Prrx2 (Paired mesoderm homeobox protein 2) in Mus musculus [Q06348]

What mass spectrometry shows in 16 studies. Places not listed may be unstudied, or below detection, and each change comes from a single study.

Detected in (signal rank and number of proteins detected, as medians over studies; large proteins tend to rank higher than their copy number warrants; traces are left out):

* tenocytes: no. 2100 of 6200 (1 study)
* calvarial osteoblasts: no. 2100 of 4800 (1 study)
* C2C12 cells: no. 3100 of 7200 (1 study)
* fibroblasts: no. 4000 of 7900 (1 study)
* NIH-3T3 cells: no. 3600 of 6200 (2 studies, 2500 to 4600)
* embryonic fibroblasts: no. 4300 of 7300 (8 studies, middle half 3800 to 4800)
* somites: no. 4500 of 7500 (1 study)

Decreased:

* 450 mOsm/l medium vs 350 mOsm/l control, both at 37 °C [quiescent primary lung fibroblasts from mice, grown to confluence in culture]: 1.6x (n=2)